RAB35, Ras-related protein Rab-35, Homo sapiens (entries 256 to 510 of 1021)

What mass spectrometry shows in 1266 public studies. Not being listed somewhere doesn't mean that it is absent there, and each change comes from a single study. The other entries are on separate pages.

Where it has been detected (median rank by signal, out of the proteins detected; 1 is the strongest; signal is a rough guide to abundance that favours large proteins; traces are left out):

- NUGC-4 cells [#970 of 2300 (1 study)]
- A431 cells [#1600 of 6200 (4 studies, 1400 to 1800)]
- granulosa cells [#1400 of 4600 (3 studies, 720 to 3000)]
- pancreatic stellate cells [#1300 of 4200 (1 study)]
- BPH1 cells [#800 of 1600 (1 study)]
- PEO1 cells [#1600 of 6300 (1 study)]
- cancer-associated fibroblasts [#1700 of 6700 (2 studies, 1400 to 1900)]
- colon organoids [#1800 of 7500 (1 study)]
- SW480 cells [#1700 of 6900 (7 studies, 850 to 2400)]
- T-REx-293 cells [#1700 of 7100 (2 studies, 730 to 2700)]
- HPNE cells [#1400 of 4900 (1 study)]
- HEK293T cells (Homo sapiens with Severe acute respiratory syndrome coronavirus 2) [#1500 of 5200 (1 study)]
- BT-20 cells [#1800 of 8100 (1 study)]
- 1321N1 cells [#2100 of 11000 (1 study)]
- OVCAR-8 cells [#1600 of 6300 (2 studies, 1500 to 1800)]
- MCF-7 cells [#1400 of 4600 (28 studies, middle half 1000 to 1900)]
- HSMM-C3 cells [#1300 of 4100 (1 study)]
- HEL92.1.7 cells [#1600 of 5800 (1 study)]
- iPSC-derived neuronal cells [#1800 of 7600 (1 study)]
- glioma stem cells [#1700 of 7000 (3 studies, 890 to 2300)]
- high-grade glioma [#1200 of 3500 (2 studies, 1100 to 1400)]
- HEK293A cells [#1400 of 4400 (1 study)]
- HMC3 cells [#1900 of 8100 (2 studies, 970 to 2800)]
- U937 cells [#1500 of 5400 (6 studies, 810 to 2000)]
- HEK293 cells [#1600 of 6000 (47 studies, middle half 1200 to 2000)]
- RH36 cells [#1400 of 4300 (1 study)]
- OVCAR-3 cells [#1900 of 8700 (2 studies, 1700 to 2200)]
- neural stem cells [#1900 of 8400 (2 studies, 990 to 2800)]
- CuFi-5 cells [#1300 of 3700 (1 study)]
- Ramos cells [#1400 of 4500 (5 studies, 860 to 1600)]
- OCI-AML5 cells [#1600 of 5900 (1 study)]
- Mono-Mac-6 cells [#1600 of 6000 (1 study)]
- brain [#1400 of 4700 (5 studies, 210 to 1600)]
- NALM-6 cells [#1900 of 8100 (1 study)]
- A549 cells [#1700 of 6300 (28 studies, middle half 1200 to 1900)]
- glioblastoma stem cells [#1100 of 2900 (2 studies, 670 to 1600)]
- kidney endothelial cells [#1900 of 8500 (1 study)]
- A549-ACE2 cells (Homo sapiens with Severe acute respiratory syndrome-related coronavirus) [#1600 of 5700 (1 study)]
- internal thoracic artery endothelial cells [#1200 of 3000 (1 study)]
- neural progenitor cells [#1800 of 7300 (3 studies, 1500 to 2500)]
- OCI-AML2 cells [#1500 of 5200 (2 studies)]
- SET-2 cells [#1600 of 5900 (1 study)]
- breast tumor [#1500 of 4700 (4 studies, 58 to 2800)]
- 3D bone model [#1200 of 3300 (1 study)]
- stem cell-derived cerebral organoids [#1600 of 5600 (1 study)]
- SiHa cells (Homo sapiens with Human papillomavirus type 16) [#1300 of 3900 (1 study)]
- JJN-3 cells [#2000 of 8400 (1 study)]
- skin organoid epidermis [#1800 of 7100 (1 study)]
- HAP1 cells [#1800 of 7000 (12 studies, middle half 1400 to 2000)]
- leukemic stem/progenitor cells [#1900 of 7800 (1 study)]
- urine [#1000 of 2300 (3 studies, 660 to 1000)]
- LN-18 cells [#1000 of 2300 (1 study)]
- hippocampus [#1400 of 4100 (4 studies, 560 to 2300)]
- NB4 cells [#1500 of 4900 (2 studies, 1000 to 2000)]
- A1847 cells [#1400 of 4400 (1 study)]
- OCI-Ly1 cells [#1900 of 7900 (1 study)]
- synovial membrane [#1800 of 7000 (1 study)]
- RKO cells [#1600 of 5600 (8 studies, middle half 1400 to 1900)]
- SK-N-BE(2)-C cells [#1500 of 4700 (1 study)]
- epidermis [#1100 of 2600 (1 study)]
- KG-1 cells [#1700 of 6000 (1 study)]
- stem cell-derived cardiomyocyte aggregates [#1400 of 4000 (1 study)]
- iPSC-derived cortical neurons [#1600 of 5500 (2 studies, 1400 to 1900)]
- liver spheroids [#1700 of 5900 (1 study)]
- 22Rv1 cells [#1600 of 5100 (8 studies, middle half 1200 to 1900)]
- HaCaT cells [#1700 of 5800 (5 studies, 910 to 2200)]
- urothelial tumor cells [#1300 of 3700 (1 study)]
- SK-HEP-1 cells [#1300 of 3600 (1 study)]
- NCI-H929 cells [#2000 of 8500 (1 study)]
- midbrain organoids [#1500 of 4400 (2 studies, 1400 to 1500)]
- MDA-MB-231 cells [#1500 of 4600 (34 studies, middle half 1300 to 2000)]
- craniopharyngioma [#1600 of 5300 (1 study)]
- MIA PaCa-2 cells [#1600 of 5200 (11 studies, middle half 1300 to 1900)]
- NB1 cells [#2000 of 8300 (2 studies, 960 to 3100)]
- induced pluripotent stem cells [#1900 of 7700 (14 studies, middle half 1400 to 3400)]
- UMRC-2 cells [#1100 of 2400 (1 study)]
- JHOC-5 cells [#1800 of 6900 (2 studies, 730 to 2900)]
- myotubes [#1300 of 3700 (2 studies, 990 to 1700)]
- PLB-985 cells [#1700 of 5900 (1 study)]
- MCF10A cells [#1700 of 6000 (8 studies, middle half 1200 to 2500)]
- dermal microvascular endothelial cells [#1800 of 6700 (2 studies, 1500 to 2100)]
- ovarian tumor [#1900 of 7300 (3 studies, 1800 to 2800)]
- blood neutrophils [#1300 of 3500 (10 studies, middle half 930 to 1400)]
- KGN cells [#1400 of 4100 (3 studies, 1200 to 1600)]
- mesangial cells [#1900 of 6800 (1 study)]
- SiHa cells [#860 of 1400 (1 study)]
- bladder cancer cell lines [#1600 of 4900 (1 study)]
- cultured breast cell line [#1900 of 6900 (1 study)]
- A549-ACE2 cells (Homo sapiens with Severe acute respiratory syndrome coronavirus 2) [#1700 of 5700 (3 studies, 1600 to 1800)]
- pluripotent stem cells [#1700 of 5600 (1 study)]
- urinary bladder [#1300 of 3100 (2 studies, 840 to 1700)]
- IMR-32 cells [#1300 of 3200 (1 study)]
- coronary artery smooth muscle cells [#1400 of 3600 (2 studies, 1200 to 1600)]
- metastatic pancreatic ductal adenocarcinoma tumor [#1900 of 7000 (1 study)]
- induced neurons [#1700 of 5900 (5 studies, 200 to 2200)]
- SIG-M5 cells [#1700 of 5800 (1 study)]
- AMO-1 cells [#1700 of 5300 (1 study)]
- kidney cortex [#1600 of 4600 (2 studies, 1500 to 1600)]
- lymphoma cell lines [#2200 of 9100 (1 study)]
- LP-1 cells [#2100 of 8100 (1 study)]
- dermal lymphatic endothelial cells [#1600 of 4600 (1 study)]
- SU-DIPGXIII cells [#1200 of 2600 (1 study)]
- A549-ACE2 cells [#1700 of 5700 (3 studies, 1600 to 1800)]
- circulating osteoprogenitor cells [#1200 of 2900 (1 study)]
- lung adenocarcinoma cells [#2000 of 7100 (2 studies, 1800 to 2100)]
- BT-474 cells [#1800 of 5800 (4 studies, 1200 to 3000)]
- LS180 cells [#2400 of 11000 (1 study)]
- ACHN cells [#1400 of 3400 (1 study)]
- HCT116 cells [#1700 of 5400 (32 studies, middle half 1500 to 2200)]
- 293T cells [#1700 of 5400 (2 studies, 1600 to 1800)]
- synovial fibroblasts [#1800 of 6000 (1 study)]
- OV81.2 cells [#2000 of 7200 (1 study)]
- organotypic epidermis [#1900 of 6700 (1 study)]
- urothelial tumoroids [#1400 of 3800 (1 study)]
- intestinal epithelial cell monolayers [#1700 of 5500 (1 study)]
- skin fibroblasts [#1600 of 4400 (5 studies, 1100 to 2600)]
- PL-21 cells [#1800 of 5700 (1 study)]
- NBL-S cells [#1500 of 3900 (1 study)]
- LNCaP-abl cells [#1000 of 1900 (1 study)]
- OMM2.5 cells [#1400 of 3400 (1 study)]
- HK-2 cells (Homo sapiens with Severe acute respiratory syndrome coronavirus 2) [#1600 of 4300 (1 study)]
- BT-549 cells [#1800 of 5900 (4 studies, 1600 to 2700)]
- skin-derived mast cells [#1500 of 4100 (1 study)]
- HLE-B3 cells [#1600 of 4600 (1 study)]
- SK-N-BE(2) cells [#1900 of 6600 (2 studies, 1400 to 2400)]
- AC16 cells (Homo sapiens with Severe acute respiratory syndrome coronavirus 2) [#1600 of 4400 (1 study)]
- NCI-H1975 cells [#1800 of 5500 (2 studies, 1500 to 2000)]
- breast [#1800 of 5900 (3 studies, 1600 to 2000)]
- mesenchymal stem cells [#1900 of 6300 (3 studies, 1700 to 1900)]
- A375R cells [#1800 of 5600 (1 study)]
- LNCaP cells [#1900 of 6400 (4 studies, 870 to 2400)]
- podocytes [#1300 of 2900 (1 study)]
- SaOS-2 cells [#1800 of 5400 (2 studies, 1300 to 2200)]
- glioblastoma primary cells [#1300 of 3200 (1 study)]
- HepG2 cells [#1900 of 6200 (19 studies, middle half 1400 to 2400)]
- Huh7 cells (Homo sapiens with Severe acute respiratory syndrome coronavirus 2) [#1800 of 5900 (2 studies, 1300 to 2300)]
- MUTZ-3 cells [#1600 of 4200 (1 study)]
- nasal epithelium ALI culture (Homo sapiens with Severe acute respiratory syndrome coronavirus 2) [#1600 of 4300 (1 study)]
- KBM-7 cells [#2100 of 7500 (1 study)]
- kidney tubular epithelial cells [#2300 of 9200 (1 study)]
- pancreatic islets [#1800 of 5800 (2 studies, 1500 to 2100)]
- LM2 cells [#2100 of 7400 (1 study)]
- ECRF24 cells [#1400 of 3300 (1 study)]
- nasal epithelium ALI culture [#1600 of 4300 (1 study)]
- bone marrow mesenchymal progenitor cells [#1400 of 3500 (1 study)]
- TIG-3 cells [#2000 of 6700 (1 study)]
- medulloblastoma [#2100 of 7700 (2 studies, 1800 to 2500)]
- NCI-H1568 cells [#2100 of 7200 (1 study)]
- Hs 578T cells [#1900 of 5800 (1 study)]
- PC-3 cells [#1900 of 5800 (10 studies, middle half 1800 to 2500)]
- Burkitt lymphoma tumor [#1700 of 4900 (1 study)]
- RS4;11 cells [#1900 of 5800 (1 study)]
- KYSE-270 cells [#2200 of 8300 (1 study)]
- HPAF-II cells [#1500 of 3800 (2 studies, 1400 to 1600)]
- HEK293T cells [#1800 of 5400 (41 studies, middle half 1400 to 2500)]
- 143B cells [#1700 of 4500 (1 study)]
- SCC61 cells [#1400 of 3300 (1 study)]
- infrarenal aorta [#1200 of 2300 (1 study)]
- colon submucosa/wall [#1400 of 3000 (1 study)]
- differentiated SH-SY5Y cells [#910 of 1300 (1 study)]
- pericytes (Homo sapiens with Severe acute respiratory syndrome coronavirus 2) [#2000 of 6500 (1 study)]
- pericytes (Homo sapiens with Human immunodeficiency virus 1 with Severe acute respiratory syndrome coronavirus 2) [#2000 of 6500 (1 study)]
- Caki-1 cells [#1400 of 3400 (1 study)]
- intracellular in epithelial cells (Pseudomonas aeruginosa with Homo sapiens) [#1600 of 4200 (1 study)]
- OECM-1 cells [#2100 of 6700 (1 study)]
- SNU-C5 cells (Homo sapiens with Escherichia coli) [#2400 of 9100 (1 study)]
- cardiac microtissue [#1400 of 3300 (1 study)]
- blood platelets [#1500 of 3700 (2 studies, 1200 to 1800)]
- RMG-1 cells [#1300 of 2500 (1 study)]
- femoral artery [#1500 of 3600 (1 study)]
- KG-1a cells [#2000 of 6000 (1 study)]
- SW1990 cells [#2100 of 7000 (1 study)]
- AC16 cells [#2000 of 6500 (2 studies, 2000 to 2100)]
- U2OS cells [#1800 of 5000 (19 studies, middle half 1300 to 2300)]
- lung [#1800 of 4700 (7 studies, 210 to 3000)]
- monocytes (Homo sapiens with Zika virus) [#1400 of 2800 (1 study)]
- middle temporal gyrus [#1500 of 3200 (1 study)]
- T47D cells [#1700 of 4300 (8 studies, middle half 1300 to 2000)]
- iPSC-derived cardiomyocytes [#2000 of 6100 (6 studies, 93 to 3400)]
- hTERT RPE-1 cells [#2300 of 7800 (2 studies, 1800 to 2700)]
- low-density neutrophils [#1500 of 3200 (1 study)]
- EOL-1 cells [#2000 of 5900 (1 study)]
- lentoid bodies [#2400 of 8700 (1 study)]
- D283 Med cells [#2500 of 9600 (1 study)]
- Panc-1 cells [#2000 of 6200 (6 studies, 1400 to 3500)]
- UM-UC-3 cells [#1700 of 4100 (2 studies)]
- blastocyst [#2000 of 5800 (1 study)]
- ME-1 cells [#2000 of 5800 (1 study)]
- JeKo-1 cells [#1900 of 5500 (1 study)]
- A-498 cells [#1900 of 5300 (2 studies, 1500 to 2400)]
- OCI-AML3 cells [#1700 of 4300 (3 studies, 710 to 1700)]
- SW48 cells [#1500 of 3400 (1 study)]
- Huh7 cells (Homo sapiens with Dengue virus) [#1100 of 1800 (1 study)]
- meningioma [#1200 of 2100 (1 study)]
- C1R cells [#1200 of 2200 (1 study)]
- MM6 cells [#2000 of 5900 (1 study)]
- platelets [#1600 of 3500 (5 studies, 1000 to 1800)]
- RPE1 cells [#1900 of 5100 (2 studies, 1800 to 2000)]
- HFFF2 cells (Homo sapiens with Human betaherpesvirus 5) [#2200 of 6800 (1 study)]
- SNU-C5 cells [#2400 of 8000 (1 study)]
- stratum corneum [#1600 of 3500 (1 study)]
- THP-1 cells (Homo sapiens with Semliki Forest virus) [#1900 of 4900 (1 study)]
- pancreatic cancer cells [#2100 of 5900 (2 studies, 1400 to 2700)]
- AML cells [#2000 of 5800 (4 studies, 990 to 2600)]
- meibomian gland carcinoma cells [#1600 of 3800 (1 study)]
- A549 cells (Homo sapiens with Severe acute respiratory syndrome coronavirus 2) [#1800 of 4500 (3 studies, 1500 to 2000)]
- A549 cells (Homo sapiens with Influenza B virus) [#2000 of 5300 (1 study)]
- ARPE-19 cells [#2200 of 6600 (2 studies, 2000 to 2400)]
- C3A cells [#1600 of 3400 (1 study)]
- pluripotent stem cell-derived neurons [#1700 of 4100 (1 study)]
- VM-Cub-1 cells [#1300 of 2400 (1 study)]
- HUVEC-CS cells [#2100 of 5900 (1 study)]
- monocytes [#1500 of 2900 (4 studies, 960 to 2400)]
- LN-229 cells [#1400 of 2900 (1 study)]
- HGEK-16 gingival keratinocytes (Homo sapiens with Aggregatibacter actinomycetemcomitans) [#1600 of 3300 (1 study)]
- ovarian clear cell carcinoma cells [#2100 of 6100 (1 study)]
- memory T cells [#2000 of 5500 (1 study)]
- pancreatic duct-like organoids [#2000 of 5200 (2 studies, 1800 to 2100)]
- esophageal epithelium [#1400 of 2500 (1 study)]
- tumor-associated macrophages [#1900 of 4700 (2 studies, 840 to 2900)]
- HL-60 cells [#2100 of 5700 (3 studies, 1300 to 2600)]
- patient-derived tumoroids [#2200 of 6600 (1 study)]
- Purkinje cells [#1600 of 3400 (1 study)]
- DLD-1 cells [#1800 of 4200 (8 studies, middle half 1300 to 2100)]
- SeAx cells [#1600 of 3500 (1 study)]
- MM.1S cells [#2100 of 5900 (7 studies, 1800 to 3900)]
- A375 cells [#2100 of 5900 (14 studies, middle half 1700 to 2700)]
- NT2-D1 cells [#1900 of 4800 (1 study)]
- sensorimotor cortex [#1600 of 3200 (1 study)]
- MKN45 cells [#1400 of 2400 (1 study)]
- EBC-1 cells [#2000 of 5000 (2 studies, 1800 to 2100)]
- diffuse intrinsic pontine glioma cells [#1600 of 3300 (1 study)]
- mobilized peripheral blood CD34+ cells [#2500 of 8300 (1 study)]
- kidney [#1600 of 3100 (4 studies, 1100 to 1800)]
- C-28/I2 cells [#1700 of 3800 (1 study)]
- ChiPS4 cells [#1700 of 3900 (1 study)]
- mural thrombus [#1200 of 1700 (1 study)]
- keratinocytes [#1800 of 4000 (5 studies, 1300 to 2300)]
- RERF-LC-KJ cells [#1600 of 3300 (1 study)]
- Huh7 cells (Homo sapiens with Zika virus) [#1200 of 1800 (1 study)]
- H4 neuroglioma cells [#1700 of 3500 (1 study)]
- cancer cell lines [#2400 of 6900 (2 studies, 1400 to 3300)]
- MOLT-4 cells [#2100 of 5600 (2 studies, 2000 to 2200)]
- naive pluripotent stem cells [#1900 of 4300 (1 study)]
- QBI-293 cells [#2400 of 7000 (1 study)]
- HBEC3-KT cells [#1900 of 4600 (1 study)]
- SW1710 cells [#1400 of 2500 (1 study)]
- ascending colon [#1400 of 2300 (1 study)]
- HaCaT cells (Homo sapiens with Human alphaherpesvirus 1) [#2200 of 5800 (1 study)]
- muscle-tendon tissue [#1600 of 3000 (1 study)]
- iPSC-derived retinal pigment epithelium [#2500 of 7600 (1 study)]
- NCI-H660 cells [#2800 of 9500 (1 study)]
- SK-N-SH cells (Homo sapiens with Severe acute respiratory syndrome coronavirus 2) [#2000 of 4600 (1 study)]
- HGEK-16 gingival keratinocytes (Homo sapiens with Aggregatibacter aphrophilus) [#1700 of 3300 (1 study)]
- AsPC-1 cells [#2100 of 5300 (2 studies, 1800 to 2500)]